Xrn2 (5'-3' exoribonuclease 2) in Mus musculus (entries 1 to 201 of 402)

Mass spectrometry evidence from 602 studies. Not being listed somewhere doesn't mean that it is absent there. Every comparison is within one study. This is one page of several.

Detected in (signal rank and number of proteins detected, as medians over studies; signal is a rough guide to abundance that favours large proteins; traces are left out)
- KP-1 cells | rank 57 of 3600 (1 study)
- KPK cells | rank 160 of 3700 (1 study)
- spinal cord macrophages | rank 380 of 8400 (1 study)
- kidney medullary cells | rank 300 of 4200 (1 study)
- spermatogonia | rank 370 of 5900 (2 studies, 270 to 480)
- naive CD8+ T cells | rank 340 of 4700 (2 studies, 320 to 350)
- LLC cells | rank 360 of 5500 (1 study)
- lymph node T cells | rank 450 of 7000 (1 study)
- activated CD4+ T cells | rank 380 of 4600 (2 studies, 370 to 400)
- ML-1 cells | rank 490 of 7000 (1 study)
- spleen B cells | rank 460 of 5900 (2 studies, 420 to 500)
- cortical neurons (Mus musculus with West Nile virus) | rank 450 of 4800 (1 study)
- spinal cord stem cell cultures | rank 460 of 4900 (1 study)
- colon epithelium (Mus musculus with Citrobacter rodentium) | rank 520 of 6300 (1 study)
- bone marrow inflammatory monocytes | rank 540 of 6700 (1 study)
- activated B cells | rank 610 of 7800 (2 studies, 520 to 700)
- embryo head | rank 590 of 7400 (1 study)
- B16-F10 cells | rank 600 of 7400 (1 study)
- naive CD4+ T cells | rank 430 of 3500 (4 studies, 250 to 750)
- hepatoma cells | rank 680 of 8600 (1 study)
- B cells | rank 620 of 6000 (3 studies, 540 to 640)
- pluripotent stem cells | rank 710 of 7000 (1 study)
- T-cell blasts | rank 550 of 4100 (1 study)
- dendritic cells | rank 210 of 560 (1 study)
- LM3 cells | rank 670 of 5800 (1 study)
- posterior presomitic mesoderm | rank 770 of 7400 (1 study)
- retinal progenitor cells | rank 620 of 4700 (1 study)
- Th17 cells | rank 610 of 4600 (2 studies, 230 to 990)
- CD4+ T cells | rank 740 of 6600 (8 studies, middle half 570 to 900)
- anterior presomitic mesoderm | rank 800 of 7500 (1 study)
- CGR8 cells | rank 720 of 6000 (1 study)
- spermatocytes | rank 780 of 7000 (1 study)
- J774A.1 cells | rank 720 of 5900 (1 study)
- Th2 cells | rank 810 of 7200 (2 studies, 540 to 1100)
- somites | rank 830 of 7500 (1 study)
- cancer-associated fibroblasts | rank 730 of 5500 (1 study)
- blood progenitor cells | rank 930 of 8300 (1 study)
- CD8+ T cells | rank 830 of 6500 (15 studies, middle half 640 to 1000)
- muscle satellite cells | rank 530 of 2700 (1 study)
- B16 cells | rank 770 of 5600 (1 study)
- liver sinusoidal endothelial cells | rank 860 of 6500 (1 study)
- T cells | rank 770 of 5100 (4 studies, 410 to 950)
- neocortex | rank 780 of 5100 (1 study)
- E0771 cells | rank 850 of 6000 (1 study)
- bone marrow pro/pre-B cells | rank 720 of 4200 (1 study)
- hematopoietic stem cells | rank 800 of 4900 (2 studies, 550 to 1000)
- induced regulatory T cells | rank 710 of 3800 (1 study)
- activated splenocytes | rank 830 of 5000 (1 study)
- activated T cells | rank 560 of 2300 (1 study)
- C2C12 cells | rank 920 of 6100 (2 studies, 400 to 1400)
- fibroblasts | rank 950 of 6400 (2 studies, 640 to 1300)
- small cell lung cancer cells | rank 910 of 5700 (1 study)
- gastruloids | rank 860 of 5000 (1 study)
- AML cells | rank 910 of 5600 (1 study)
- mIMCD-3 cells | rank 880 of 5100 (2 studies, 450 to 1300)
- cytotoxic T cells | rank 1000 of 6600 (5 studies, 900 to 1200)
- marginal zone B cells | rank 900 of 4900 (1 study)
- splenic marginal zone B cells | rank 900 of 4900 (1 study)
- intestinal organoids | rank 880 of 4600 (3 studies, 740 to 1200)
- embryonic stem cells | rank 920 of 5000 (25 studies, middle half 760 to 1100)
- immortalized macrophages | rank 780 of 3400 (2 studies, 660 to 910)
- MutuDC cells | rank 1100 of 6400 (1 study)
- primary myoblasts | rank 960 of 5000 (2 studies, 950 to 970)
- RIL-175 cells | rank 590 of 1900 (1 study)
- colon epithelial cells | rank 940 of 4700 (5 studies, 660 to 1700)
- RAW264.7 cells | rank 1000 of 5300 (3 studies, 810 to 1300)
- CT26 cells | rank 630 of 2100 (1 study)
- lineage-negative bone marrow cells | rank 880 of 4000 (1 study)
- spleen | rank 1100 of 6300 (12 studies, middle half 830 to 1400)
- lung tumor-derived cells | rank 590 of 1800 (1 study)
- preCFU-E bone marrow progenitors | rank 930 of 4400 (1 study)
- iKras PDAC cells | rank 1000 of 5100 (1 study)
- neural stem cells | rank 890 of 4000 (3 studies, 730 to 1300)
- cortical cultures (Mus musculus with Human alphaherpesvirus 1) | rank 900 of 4100 (1 study)
- bone marrow monocytes | rank 900 of 4100 (1 study)
- head | rank 1100 of 5800 (1 study)
- immortalized bone marrow-derived macrophages | rank 940 of 4400 (5 studies, 790 to 1200)
- Ba/F3 cells | rank 1000 of 4900 (3 studies, 730 to 1000)
- cortical cultures | rank 750 of 2700 (2 studies, 630 to 860)
- spinal cord neural stem cells | rank 1100 of 5400 (1 study)
- NCU10K cells | rank 870 of 3600 (1 study)
- Neuro-2a cells | rank 1200 of 6900 (3 studies, 580 to 1400)
- NSC-34 cells | rank 1200 of 6300 (1 study)
- leukemia stem cells | rank 1100 of 6100 (2 studies, 1100 to 1200)
- Hoxb8 progenitor cells | rank 1000 of 4800 (1 study)
- neural retina | rank 1200 of 6200 (2 studies, 1000 to 1300)
- BV-2 cells | rank 1200 of 6000 (5 studies, 780 to 2200)
- CLU177 cells | rank 990 of 4100 (1 study)
- spleen T cells | rank 900 of 3300 (1 study)
- colon (Mus musculus with Citrobacter rodentium) | rank 1100 of 4700 (1 study)
- preMegE bone marrow progenitors | rank 1000 of 4200 (1 study)
- Pfa1 cells | rank 1000 of 4100 (1 study)
- IMG microglial cells | rank 1400 of 7700 (2 studies, 1100 to 1700)
- Hoxb8-FL cells | rank 810 of 2600 (1 study)
- hepatocytes | rank 1300 of 6600 (3 studies, 1300 to 1800)
- pre-B cells | rank 880 of 3000 (2 studies, 670 to 1100)
- blood basophils | rank 970 of 3700 (1 study)
- BMA3.1A7 cells | rank 1200 of 5500 (1 study)
- N9 microglia | rank 1300 of 6300 (1 study)
- Y1 cells | rank 950 of 3400 (1 study)
- blastocyst | rank 1100 of 4300 (4 studies, 740 to 1100)
- NIH-3T3 cells | rank 1100 of 4600 (8 studies, middle half 880 to 1300)
- skin fibroblasts | rank 1200 of 5400 (1 study)
- neural progenitor cells | rank 1100 of 4600 (2 studies, 1000 to 1200)
- alveolar type 2 cells | rank 1000 of 3700 (1 study)
- testis | rank 1300 of 5900 (7 studies, 1100 to 2600)
- embryonic fibroblasts | rank 1200 of 4800 (26 studies, middle half 840 to 1800)
- neuroblastoma tumor | rank 1500 of 8200 (2 studies, 1300 to 1800)
- natural killer cells | rank 1200 of 4600 (2 studies, 860 to 1500)
- round spermatids | rank 1300 of 6100 (2 studies, 1100 to 1600)
- lung fibroblasts | rank 1500 of 7100 (1 study)
- hematopoietic progenitor cells | rank 1400 of 6600 (1 study)
- peritoneal exudate cells | rank 1200 of 4700 (1 study)
- thymus | rank 1500 of 7800 (3 studies, 1200 to 1800)
- dentate gyrus granule cell layer | rank 1100 of 3700 (1 study)
- AML12 cells | rank 1100 of 4100 (3 studies, 920 to 1600)
- lung adenocarcinoma cells | rank 1300 of 5500 (1 study)
- glomeruli | rank 1800 of 9700 (1 study)
- inhibitory forebrain neurons | rank 1100 of 3800 (1 study)
- embryonic cerebral cortex | rank 1400 of 6200 (2 studies)
- forearm bone | rank 1400 of 6400 (1 study)
- podocytes | rank 1300 of 5500 (2 studies, 1000 to 1600)
- MEF cells | rank 1300 of 5100 (1 study)
- splenic CD4+ T cells | rank 750 of 1700 (1 study)
- microglia | rank 1400 of 5600 (10 studies, middle half 1200 to 1700)
- pancreatic cancer organoids | rank 1300 of 5100 (1 study)
- pancreatic epithelial cells | rank 1300 of 5400 (1 study)
- Hepa 1-6 cells | rank 1400 of 6100 (2 studies, 1100 to 1800)
- pelvis | rank 1400 of 6100 (1 study)
- liver endothelial cells | rank 1200 of 4100 (1 study)
- type II pneumocytes | rank 760 of 1600 (1 study)
- Paneth cells (Mus musculus with Salmonella enterica) | rank 1300 of 4600 (1 study)
- proximal colon | rank 1500 of 5900 (1 study)
- femur | rank 1500 of 6200 (1 study)
- forebrain | rank 1700 of 7600 (1 study)
- embryo | rank 1400 of 5400 (2 studies, 1200 to 1700)
- mast cells | rank 1600 of 6600 (1 study)
- osteoclasts | rank 1100 of 3400 (1 study)
- MPC3 cells | rank 990 of 2500 (1 study)
- intestine | rank 1500 of 6000 (4 studies, 840 to 2700)
- ovary | rank 1700 of 6900 (2 studies, 1500 to 1800)
- ileum | rank 1200 of 3800 (2 studies, 1000 to 1500)
- splenic red pulp macrophages | rank 1600 of 6400 (1 study)
- distal colon | rank 1500 of 6000 (1 study)
- Paneth cells | rank 1400 of 4600 (1 study)
- preosteoclasts | rank 1500 of 5600 (1 study)
- hepatocellular carcinoma tumor | rank 670 of 1100 (1 study)
- muscle stem cells | rank 1500 of 5900 (2 studies, 1500 to 1600)
- bEnd.3 cells | rank 1500 of 5300 (2 studies, 1300 to 1600)
- tenocytes | rank 1600 of 6200 (1 study)
- tail tendon | rank 980 of 2300 (1 study)
- bone marrow-derived macrophages | rank 1600 of 6100 (9 studies, middle half 980 to 1900)
- cecal submucosal edema | rank 930 of 2100 (1 study)
- lung tumor | rank 1500 of 5000 (2 studies, 680 to 2200)
- peritoneal mast cells | rank 1500 of 4700 (1 study)
- cortical neurons | rank 1600 of 5800 (6 studies, 480 to 2600)
- bone marrow neutrophils | rank 1400 of 4000 (3 studies, 1100 to 2200)
- EpH4 cells | rank 940 of 1800 (1 study)
- kidney glomerulus | rank 2100 of 8800 (1 study)
- LSK hematopoietic stem and progenitor cells | rank 860 of 1500 (1 study)
- forebrain excitatory neurons | rank 1500 of 4700 (1 study)
- pericytes | rank 1600 of 5000 (1 study)
- retina | rank 1400 of 3800 (14 studies, middle half 1100 to 1700)
- pancreatic cancer cells | rank 1900 of 7100 (1 study)
- MII oocytes | rank 1700 of 5200 (2 studies, 1400 to 1900)
- small intestine | rank 1800 of 6000 (2 studies, 1700 to 1900)
- cardiac outflow tract | rank 1800 of 6200 (1 study)
- large intestine | rank 2000 of 7300 (1 study)
- olfactory bulb | rank 1700 of 5200 (2 studies, 1200 to 2200)
- late 1-cell embryo | rank 1700 of 5200 (2 studies, 1200 to 2200)
- glomerular endothelial cells | rank 1500 of 4000 (1 study)
- mammary tumor cells | rank 1200 of 2800 (2 studies, 850 to 1700)
- jejunum | rank 1800 of 5400 (3 studies, 890 to 1800)
- GT1-7 cells | rank 1500 of 3700 (1 study)
- intestinal crypts | rank 1500 of 3800 (2 studies, 900 to 2100)
- kidney cortex | rank 1000 of 1800 (1 study)
- peritoneal macrophages | rank 2000 of 6800 (1 study)
- Pfa1 embryonic fibroblasts | rank 1100 of 1900 (1 study)
- colon crypt stem cells | rank 990 of 1600 (1 study)
- blood myeloid cells | rank 1900 of 6000 (1 study)
- lung neutrophils | rank 1600 of 4000 (2 studies, 1500 to 1700)
- primary neurons | rank 2400 of 9200 (1 study)
- cortical astrocytes | rank 2000 of 6500 (1 study)
- mesangial cells | rank 1500 of 3500 (1 study)
- cortical GFP-negative cells | rank 1600 of 3900 (2 studies, 1400 to 1800)
- bone marrow | rank 1700 of 4400 (4 studies, 1300 to 1900)
- macrophages | rank 1900 of 5500 (2 studies, 1400 to 2400)
- intestinal epithelial cells | rank 2200 of 7300 (1 study)
- bone marrow-derived dendritic cells | rank 1400 of 2900 (2 studies, 1200 to 1600)
- cerebral microvessels | rank 1200 of 2300 (1 study)
- late 2-cell embryo | rank 1900 of 5200 (2 studies, 1500 to 2300)
- pancreas | rank 2300 of 7400 (2 studies, 2100 to 2500)
- lung | rank 2000 of 5800 (17 studies, middle half 1800 to 2300)
- 3T3-L1 adipocytes | rank 1500 of 3000 (1 study)
- back skin | rank 1600 of 3600 (1 study)
- reprogrammed hepatocytes | rank 1700 of 3800 (1 study)
- pancreatic islets | rank 2300 of 7200 (4 studies, 2000 to 2600)
- alveolar macrophages | rank 1700 of 4000 (1 study)
- kidney abscess (Mus musculus with Staphylococcus aureus) | rank 1300 of 2100 (1 study)
- gastric epithelial cells | rank 1900 of 4400 (1 study)
- fetal liver HSPCs | rank 1700 of 3800 (1 study)